SAUSA300_0215 Isoprenylcysteine carboxyl methyltransferase family protein, Staphylococcus aureus

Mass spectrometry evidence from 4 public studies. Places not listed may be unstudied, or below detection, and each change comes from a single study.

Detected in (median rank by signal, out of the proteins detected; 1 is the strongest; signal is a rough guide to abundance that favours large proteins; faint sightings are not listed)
- cultured cells	rank 940 of 1900 (3 studies, 260 to 1300)

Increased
- Staphylococcus aureus USA300 LAC wild-type cells grown in TSB; 500 µM 2,2-dipyridyl (6 h) vs untreated: 1.8× (n=3)

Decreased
- Staphylococcus aureus USA300 Lac (JE2) cells; 6 µM L15 (5 h) vs DMSO: 3× (n=4)
- cells of Staphylococcus aureus USA300 LAC grown in TSB; 6 h vs 3 h of growth: 1.5× (n=4)
- cells of Staphylococcus aureus USA300 LAC grown in TSB; 16 h vs 3 h of growth: 2.3× (n=4)